## ABC transporter, ATP-binding protein, putative (SAOUHSC_02152), Staphylococcus aureus

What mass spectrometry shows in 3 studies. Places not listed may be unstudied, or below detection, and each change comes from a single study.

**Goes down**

Staphylococcus aureus USA300 JE2 strains grown in Mueller-Hinton broth; monensin-resistant mutant 1 vs susceptible parent strain: 1.3× (n=2)
Staphylococcus aureus USA300 JE2 strains grown in Mueller-Hinton broth; monensin-resistant mutant 2 vs susceptible parent strain: 2× (n=2)
Staphylococcus aureus USA300 JE2 strains grown in Mueller-Hinton broth; monensin-resistant mutant 3 vs susceptible parent strain: 1.9× (n=2)
Staphylococcus aureus USA300 JE2 strains grown in Mueller-Hinton broth; monensin-resistant mutant 4 vs susceptible parent strain: 1.7× (n=2)
Staphylococcus aureus NCTC 8325 cultures in stationary growth phase; 3.13 µM I16 vs DMSO, stationary phase: 2× (n=3)

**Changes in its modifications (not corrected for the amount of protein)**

T280 phosphorylation (Q2FWW9): Staphylococcus aureus cultures exposed to acidic DMEM; stp deletion vs wild type: 98× higher (n=4)
T280 phosphorylation (Q2FWW9): Staphylococcus aureus NCTC 8325 cells; stp deletion vs wild type, both at pH 5.5: 100× higher (n=4)
T280 phosphorylation (Q2FWW9): Staphylococcus aureus NCTC 8325 cells; acidic pH 5.5 vs pH 7.4, wild type: 2.6× higher (n=4)